## PS O-40:6

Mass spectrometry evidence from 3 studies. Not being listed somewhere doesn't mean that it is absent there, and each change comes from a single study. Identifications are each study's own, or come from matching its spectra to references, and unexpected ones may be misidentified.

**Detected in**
frontal cortex (Homo sapiens) | 1 study
RCC4 cells (Homo sapiens) | 1 study
cultured cells (Trypanosoma brucei brucei) | 1 study

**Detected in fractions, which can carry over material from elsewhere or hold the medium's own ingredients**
frontal cortex, extracellular vesicles (Homo sapiens) | 1 study

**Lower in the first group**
MMV688796 (0.5 µM, 5 h) vs DMSO, in cultured bloodstream-form Trypanosoma brucei brucei strain 427 cells: 1.5-fold (n=3)
MMV689028 (0.5 µM, 5 h) vs DMSO, in cultured bloodstream-form Trypanosoma brucei brucei strain 427 cells: 1.7-fold (n=4)
MMV689029 (0.5 µM, 5 h) vs DMSO, in cultured bloodstream-form Trypanosoma brucei brucei strain 427 cells: 1.7-fold (n=4)